== Homo sapiens Tyrosine-protein kinase Lck (LCK) ==

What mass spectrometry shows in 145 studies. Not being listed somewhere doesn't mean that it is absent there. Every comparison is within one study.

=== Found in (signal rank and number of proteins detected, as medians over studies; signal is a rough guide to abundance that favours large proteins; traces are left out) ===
• CD4+ CAR-T cells; rank 250 of 5100 (1 study)
• CD8+ CAR-T cells; rank 360 of 6400 (1 study)
• HSB-2 cells; rank 290 of 3300 (1 study)
• CD3+ T cells; rank 300 of 3100 (1 study)
• KARPAS-45 cells; rank 330 of 3400 (1 study)
• conventional CD4+ T cells; rank 310 of 3000 (1 study)
• CD8+ T cell clones; rank 320 of 2800 (1 study)
• regulatory T cells; rank 340 of 3100 (1 study)
• CD4+ T cells; rank 450 of 5200 (4 studies, 330 to 500)
• HMy2.C1R cells; rank 570 of 7700 (1 study)
• CD4+CCR6+ T cells; rank 470 of 5000 (1 study)
• P12-ICHIKAWA cells; rank 380 of 3300 (1 study)
• memory T cells; rank 500 of 5500 (1 study)
• umbilical cord blood; rank 360 of 2200 (1 study)
• CCRF-CEM cells; rank 510 of 3600 (1 study)
• naive T cells; rank 620 of 5400 (1 study)
• Jurkat cells; rank 640 of 5600 (17 studies, middle half 500 to 980)
• thymus; rank 480 of 3100 (1 study)
• activated CD4+ T cells; rank 540 of 3400 (1 study)
• HPB-ALL cells; rank 570 of 3200 (1 study)
• ALL-SIL cells; rank 580 of 3300 (1 study)
• CD8+ T cells; rank 510 of 2400 (4 studies, 270 to 970)
• MOLT-4 cells; rank 790 of 5600 (2 studies, 710 to 880)
• induced regulatory T cells; rank 630 of 3500 (1 study)
• PEER cells; rank 630 of 3400 (1 study)
• T cells; rank 710 of 3700 (7 studies, 430 to 950)
• SUP-T1 cells; rank 630 of 2700 (2 studies, 600 to 650)
• MOLT-16 cells; rank 780 of 3400 (1 study)
• testis; rank 620 of 2000 (1 study)
• temporal lobe; rank 880 of 3800 (1 study)
• LOUCY cells; rank 880 of 3600 (1 study)
• T-ALL cells; rank 1000 of 4800 (2 studies)
• vertebra bone marrow; rank 1100 of 5400 (1 study)
• Ramos cells; rank 1300 of 5500 (4 studies, 970 to 1500)
• peripheral blood mononuclear cells; rank 1300 of 5900 (5 studies, 620 to 1800)
• SU.86.86 cells; rank 1600 of 7900 (1 study)
• occipital cortex; rank 1200 of 3800 (1 study)
• parietal cortex; rank 1200 of 3700 (1 study)
• SW620 cells; rank 1700 of 6500 (5 studies, 1500 to 3100)
• blood neutrophils; rank 1500 of 4800 (2 studies, 1300 to 1800)
• SK-N-BE(2) cells; rank 1900 of 7600 (1 study)
• OCI-Ly1 cells; rank 2000 of 7900 (1 study)
• tonsil; rank 1400 of 3600 (2 studies, 1300 to 1400)
• anus; rank 1200 of 2600 (1 study)
• pelvis bone marrow; rank 1800 of 5500 (1 study)
• lymphoblastoid cells; rank 1500 of 3600 (2 studies, 940 to 2000)
• endometrium; rank 1600 of 4000 (1 study)
• chronic lymphocytic leukemia cells; rank 1600 of 3800 (3 studies, 1500 to 1800)
• appendix; rank 1200 of 2000 (1 study)
• iPSC-derived cardiac cells; rank 2300 of 6800 (1 study)
• adrenal gland; rank 1700 of 3600 (1 study)
• KM12L4a cells; rank 2200 of 5600 (1 study)
• monocytes; rank 1400 of 2300 (1 study)
• MKN45 cells; rank 1500 of 2400 (1 study)
• colorectal cancer organoids; rank 2400 of 6200 (3 studies, 1700 to 4100)
• colon organoids; rank 2600 of 7500 (1 study)
• SW480 and SW620 cells; rank 1800 of 3700 (1 study)
• embryonic stem cells; rank 2700 of 7100 (4 studies, 2400 to 4300)
• KM12SM cells; rank 2700 of 6700 (1 study)
• Burkitt lymphoma tumor; rank 2400 of 4900 (1 study)
• colon; rank 2400 of 4800 (1 study)
• induced pluripotent stem cells; rank 3100 of 7800 (11 studies, middle half 2900 to 3600)
• spleen; rank 2100 of 3200 (1 study)
• bronchoalveolar lavage fluid; rank 2600 of 4600 (1 study)
• embryoid bodies; rank 3800 of 9500 (1 study)
• SD-1 cells; rank 3200 of 5700 (1 study)
• skull bone marrow; rank 3000 of 4300 (1 study)
• KM12 cells; rank 3800 of 6700 (1 study)
• RS4;11 cells; rank 3700 of 5800 (1 study)
• SW480 cells; rank 4600 of 8500 (2 studies, 3200 to 6000)
• cerebral organoids; rank 3700 of 5400 (1 study)
• lung; rank 4200 of 6600 (2 studies, 1500 to 6900)
• melanoma; rank 4500 of 7300 (1 study)
• H441 cells; rank 4700 of 7700 (2 studies, 4200 to 5200)
• jejunal enterocytes; rank 4300 of 6200 (1 study)
• NALM-6 cells; rank 5300 of 8100 (1 study)
• LS180 cells; rank 6100 of 11000 (1 study)
• iPSC-derived cardiomyocytes; rank 6500 of 11000 (1 study)
• lymphoma cell lines; rank 6200 of 9100 (1 study)
• head and neck squamous cell carcinoma tumor; rank 6400 of 9200 (1 study)
• colorectal tumor; rank 6900 of 10000 (1 study)

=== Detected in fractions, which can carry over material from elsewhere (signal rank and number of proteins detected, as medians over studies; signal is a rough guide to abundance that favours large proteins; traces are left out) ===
• Jurkat cells, SMA-resistant membranes; rank 1 of 1500 (1 study)
• primary NK cells, extracellular vesicles; rank 67 of 1700 (1 study)
• regulatory T cells, extracellular vesicles; rank 56 of 840 (1 study)
• KE-37 cells, centrosomes; rank 110 of 3000 (1 study)
• CD4+ T cells, extracellular vesicles; rank 70 of 1000 (1 study)
• CD4+ T cells, cell surface; rank 53 of 420 (1 study)
• SupT1 cells, virions (Homo sapiens with Human immunodeficiency virus 1); rank 54 of 370 (1 study)
• A3.01 cells, extracellular vesicles; rank 81 of 770 (1 study)
• Jurkat cells, extracellular vesicles; rank 170 of 3100 (2 studies, 42 to 300)
• CD8+ T cells, extracellular vesicles; rank 81 of 580 (1 study)
• natural killer cells, extracellular vesicles; rank 91 of 700 (1 study)
• apoptotic bodies, extracellular vesicles; rank 580 of 2200 (1 study)
• NCCIT cells, membranes; rank 910 of 3400 (1 study)

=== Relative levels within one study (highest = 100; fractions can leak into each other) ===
• embryonic stem cells 100, embryoid bodies 33, foreskin fibroblasts 31
• BEL-1 cells cell surface 100, KOPN-8 cells cell surface 78, EBV B lymphoblastoid cells cell surface 25, SEM cells cell surface 25, down to RS4;11 cells cell surface 5
• PF-382 cells 100, P12-ICHIKAWA cells 94, CCRF-HSB-2 cells 92, TALL-104 cells 89, down to COG-LL-394h cells 13
• SU.86.86 cells 100, COR-L24 cells 4, KYSE-270 cells 1
• induced pluripotent stem cells 100
• Jurkat cells 100, CAL-33 cells 11, HEK293T cells 3, SK-N-AS cells 2
• Jurkat cells 100
• H929 cells extracellular vesicles 100, MM.1S cells extracellular vesicles 2, U266 cells extracellular vesicles 1
• Jurkat cells 100, HepG2 cells 1, A549 cells 1, RKO cells 1, down to LNCaP cells 1

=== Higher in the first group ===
• term vs second trimester gestation, in extracellular vesicles isolated from human amniotic fluid: 3.6× (n=6)
• EBV infection (7 days) vs uninfected, in primary B cells isolated from human peripheral blood and cultured: 1.6× (n=3)
• EBV infection (14 days) vs uninfected, in primary B cells isolated from human peripheral blood and cultured: 1.6× (n=3)
• 7 days storage vs immediate processing, citrate tube, in large extracellular vesicles isolated from blood plasma of healthy adults: 31× (n=3)
• TWS119 (7 µmol/L) vs DMSO, in chronically stimulated human primary CD8+ T cells expanded in culture: 1.5× (n=3)
• iPSC 201B7 vs parental dermal fibroblasts, in human induced pluripotent stem cells 201B7 vs human dermal fibroblasts HDF1388 in culture: quantified only in iPSC (n=3)
• autoimmune hepatitis vs metabolic dysfunction-associated steatotic liver disease, in liver tissue of adults: 1.9× (n=15)
• 5 uM brequinar (24 h) vs DMSO, in human PaTu-8902 pancreatic cancer cells: 1.3× (n=3)
• 500 nM brequinar (7 days) vs DMSO, in human PaTu-8902 pancreatic cancer cells: 2.3× (n=3)
• 5 uM brequinar (7 days) vs DMSO, in human PaTu-8902 pancreatic cancer cells: 2.2× (n=3)
• SW620 vs SW480 cells, in human SW620 colorectal adenocarcinoma cells vs human SW480 colorectal adenocarcinoma cells: 2.9× (n=3)

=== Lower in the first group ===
• 48 h after BCR stimulation vs before stimulation, in primary chronic lymphocytic leukemia B cells from peripheral blood of patients, cultured ex vivo: 2× (n=6)
• 96 h after BCR stimulation vs before stimulation, in primary chronic lymphocytic leukemia B cells from peripheral blood of patients, cultured ex vivo: 2.4× (n=6)
• differentiated cells vs stem cells, in differentiated epithelial cells of human colon organoids grown in vitro vs stem cells of human colon organoids grown in vitro: 2.9× (n=3)
• cortical organoids (IDMA medium) vs undifferentiated iPSCs, in 10-week cortical organoids differentiated from human induced pluripotent stem cells vs human induced pluripotent stem cells (UCLiOO017-A-1 line): quantified only in iPSC (n=3)
• embryoid bodies vs iPSCs, in embryoid bodies differentiated from human hi12 iPSCs vs human hi12 induced pluripotent stem cells: 2.8× (n=3)
• embryoid body differentiation vs undifferentiated stem cells, in embryoid bodies differentiated from human H9 embryonic stem cells vs human H9 embryonic stem cells: 3× (n=3)
• embryoid body differentiation vs undifferentiated stem cells, in embryoid bodies differentiated from human HS980 embryonic stem cells vs human HS980 embryonic stem cells: 3.9× (n=3)
• gefitinib-resistant HCC827/GR vs parental HCC827, in human HCC827 lung adenocarcinoma cells: quantified only in HCC827 parental (n=3)
• induced hepatocytes vs iPSCs, both control, in induced hepatocytes differentiated from human iPSCs in culture vs human induced pluripotent stem cells: quantified only in iPSC control (n=5)
• Ngn2-induced neurons (18 days) vs hiPSCs, in human hiPSC-derived Ngn2-induced neurons vs human hiPSCs: 120× (n=2)
• day 1 vs day 0 of neuronal differentiation, in H9 human embryonic stem cells differentiating into induced neurons by NGN2 induction: 1.4× (n=2)
• day 2 vs day 0 of neuronal differentiation, in H9 human embryonic stem cells differentiating into induced neurons by NGN2 induction: 3.6× (n=2)
• day 4 vs day 0 of neuronal differentiation, in H9 human embryonic stem cells differentiating into induced neurons by NGN2 induction: 9.4× (n=2)
• day 6 vs day 0 of neuronal differentiation, in H9 human embryonic stem cells differentiating into induced neurons by NGN2 induction: 18× (n=2); this study has 3 more such comparisons
• day 7 of neuronal induction vs undifferentiated iPSCs, in human iPSC-derived cells carrying doxycycline-inducible NGN2, cultured feeder-free: quantified only in iPSC (n=3)
• day 14 of neuronal induction vs undifferentiated iPSCs, in human iPSC-derived cells carrying doxycycline-inducible NGN2, cultured feeder-free: quantified only in iPSC (n=3)
• iPSC-derived endothelial cells (day 21) vs undifferentiated iPSCs, in human iPSC-derived endothelial cells vs human induced pluripotent stem cells: quantified only in iPSC (n=3)
• day 17 of differentiation vs day 0, in human induced pluripotent stem cells differentiated into keratinocytes in culture: quantified only in Day 0 (n=5)
• day 3 of neuronal differentiation vs undifferentiated iPSCs, in human KOLF2.1J iPSCs differentiated into neurons in culture: 15× (n=5)
• day 7 of neuronal differentiation vs undifferentiated iPSCs, in human KOLF2.1J iPSCs differentiated into neurons in culture: quantified only in day 0 (n=5)
• day 10 of neuronal differentiation vs undifferentiated iPSCs, in human KOLF2.1J iPSCs differentiated into neurons in culture: quantified only in day 0 (n=5)
• day 14 of neuronal differentiation vs undifferentiated iPSCs, in human KOLF2.1J iPSCs differentiated into neurons in culture: quantified only in day 0 (n=5)
• day 21 of neuronal differentiation vs undifferentiated iPSCs, in human KOLF2.1J iPSCs differentiated into neurons in culture: quantified only in day 0 (n=5)
• day 1 vs day 0 of doxycycline-induced NGN3 differentiation, in human NGN3-inducible iPSC-derived neurons (NGN3m line) differentiated in culture: 3.3× (n=3)
• day 3 vs day 0 of doxycycline-induced NGN3 differentiation, in human NGN3-inducible iPSC-derived neurons (NGN3m line) differentiated in culture: quantified only in Day 0 (n=3)
• day 5 vs day 0 of doxycycline-induced NGN3 differentiation, in human NGN3-inducible iPSC-derived neurons (NGN3m line) differentiated in culture: quantified only in Day 0 (n=3)
• day 4 of differentiation vs day 0 iPSCs, in human Ff-I01 iPSCs differentiated into hepatocyte-like cells in 2D culture: 4.3× (n=2)
• day 7 of differentiation vs day 0 iPSCs, in human Ff-I01 iPSCs differentiated into hepatocyte-like cells in 2D culture: 15× (n=3)
• day 9 of differentiation vs day 0 iPSCs, in human Ff-I01 iPSCs differentiated into hepatocyte-like cells in 2D culture: 25× (n=3)
• day 11 of differentiation vs day 0 iPSCs, in human Ff-I01 iPSCs differentiated into hepatocyte-like cells in 2D culture: 36× (n=3); this study has 3 more such comparisons
• apical-out suspension culture vs Matrigel culture, both in differentiation medium for 6 days, in human jejunal enteroids derived from adult stem cells: quantified only in Matrigel enteroids (n=4)
• 4 days vs 0 min of differentiation, in human pluripotent stem cells differentiating into cerebral organoids: 1.8× (n=4)
• 8 days vs 0 min of differentiation, in human pluripotent stem cells differentiating into cerebral organoids: 2× (n=4)
• chronic vs acute stimulation at day 6, in in vitro stimulated primary human T cells: 2.7× (n=3)
• chronic vs acute stimulation at day 8, in in vitro stimulated primary human T cells: 3.1× (n=3)

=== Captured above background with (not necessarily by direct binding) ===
• probe XO44 (2 µM, 1 h) vs DMSO, in probe-labelled proteins enriched by NeutrAvidin pull-down from human Jurkat cells: 4.9× (n=3)
• probe 5e (2 µM, 1 h) vs DMSO, in probe-labelled proteins enriched by NeutrAvidin pull-down from human Jurkat cells: 2.3× (n=3)
• Kv1.3-TurboID fusion pull-down vs non-TurboID control pull-down, in streptavidin pull-downs of biotinylated proteins from human Jurkat T cells: 5.1× (n=3)
• anti-phospho-STAT3 (Y705) pull-down vs IgG control pull-down, scrambled siRNA, in pull-downs from human primary CD4+ T cells differentiated in culture into Th17 cells: quantified only in Scrambled pSTAT3 (n=4)
• NS2A BioID vs negative control, in BioID proximity-labelled proteins from human T-REx HEK293 cells: 6.5× (n=3)

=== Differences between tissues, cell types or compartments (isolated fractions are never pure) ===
• membrane/organelle fraction vs cytosol, resting cells, in Homo sapiens CD4+ T cells: 2.7× higher (n=3)
• CD8+ T cells vs B cells, in Homo sapiens: 9.3× higher (n=4)
• heavy EVs vs small EVs, in conditioned medium of human DiFi colorectal cancer cells grown in a 3D hollow-fiber bioreactor: quantified only in Small EVs (n=4)
• non-vesicular fraction vs small EVs, in conditioned medium of human DiFi colorectal cancer cells grown in a 3D hollow-fiber bioreactor: quantified only in Small EVs (n=4)
• foreskin fibroblasts vs H9 embryonic stem cells, in Homo sapiens: 3.2× lower (n=3)
• HUVECs vs iPSCs, in Homo sapiens: quantified only in iPSC (n=3)
• 30,000 g pellet vs 10,000 g pellet, in extracellular vesicles from conditioned medium of human Jurkat cells: 1.8× higher (n=3)
• 100,000 g pellet vs 10,000 g pellet, in extracellular vesicles from conditioned medium of human Jurkat cells: 2.4× higher (n=3)
• monocytes vs CD8+ T cells, in Homo sapiens: 7.3× lower (n=4)
• RS4;11 B-ALL cells vs EBV B lymphoblastoid cells, in Homo sapiens cell surface: 4.8× lower (n=3)
• small extracellular vesicles vs cell lysate, in human SW480 colorectal cancer cells: 24× higher (n=3)
• large extracellular vesicles vs cell lysate, in human SW480 colorectal cancer cells: 16× higher (n=3)
• small extracellular vesicles vs cell lysate, in human SW620 colorectal cancer cells: 81× higher (n=3)
• large extracellular vesicles vs cell lysate, in human SW620 colorectal cancer cells: 74× higher (n=3)
• small membrane-bound remnants vs cell lysate, in human SW620 colorectal cancer cells: 28× higher (n=3)

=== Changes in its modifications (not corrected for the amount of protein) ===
• S102 phosphorylation (P06239): 30 min anti-IgM stimulation vs unstimulated, both with DMSO solvent, in human BL-2 Burkitt lymphoma cells: 2.1× higher (n=2)
• S121 phosphorylation (P06239): 30 min anti-IgM stimulation vs unstimulated, both with DMSO solvent, in human BL-2 Burkitt lymphoma cells: 2× higher (n=2)
• S42 phosphorylation (P06239): additional 10% serum (10 min) vs untreated, in human SU-DHL-4 cells: 14× higher (n=4)
• S94 phosphorylation (P06239): 30 min anti-IgM stimulation vs unstimulated, both with DMSO solvent, in human BL-2 Burkitt lymphoma cells: 1.7× higher (n=2)
• S94 phosphorylation (P06239): activation for 18 h vs unstimulated, in human Jurkat T cells: 1.8× higher (n=3)
• T499 phosphorylation (P06239): Src expression vs mock, in human SW620 colon cancer cells transduced with retroviral vectors: 14× lower (n=2)
• Y192 tyrosine phosphorylation (P06239): CSK inhibitor (120 min) vs DMSO, in human DOHH2 B-cell lymphoma cells: 1.6× lower (n=3)
• Y192 tyrosine phosphorylation (P06239): CSK inhibitor (120 min) vs DMSO, in human HBL1 B-cell lymphoma cells: 2.1× lower (n=3)
• Y192 phosphorylation (P06239): activation for 6 h vs unstimulated, in human Jurkat T cells: 1.6× higher (n=3)
• Y192 phosphorylation (P06239): 4 days vs 0 min of differentiation, in human pluripotent stem cells differentiating into cerebral organoids: 2.1× lower (n=4)
• Y192 phosphorylation (P06239): 8 days vs 0 min of differentiation, in human pluripotent stem cells differentiating into cerebral organoids: 2.1× lower (n=4)
• Y192 phosphotyrosine (P06239): ETC-159 (56 h) vs vehicle, in orthotopic xenograft tumours of human HPAF-II pancreatic cancer cells in NSG mice: 1.8× higher (n=5)
• Y394 tyrosine phosphorylation (P06239): CSK inhibitor (15 min) vs DMSO, in human DOHH2 B-cell lymphoma cells: 2.6× higher (n=3)
• Y394 tyrosine phosphorylation (P06239): CSK inhibitor (120 min) vs DMSO, in human TMD8 B-cell lymphoma cells: 2.9× lower (n=3)
• Y414 phosphorylation (P06239): 30 min anti-IgM stimulation vs unstimulated, both with DMSO solvent, in human BL-2 Burkitt lymphoma cells: 2.2× higher (n=2)
• Y470 phosphotyrosine (P06239): ETC-159 (56 h) vs vehicle, in orthotopic xenograft tumours of human HPAF-II pancreatic cancer cells in NSG mice: 1.8× higher (n=5)
• Y505 phosphorylation (P06239): activation for 15 min vs unstimulated, in human Jurkat T cells: 2.8× lower (n=3)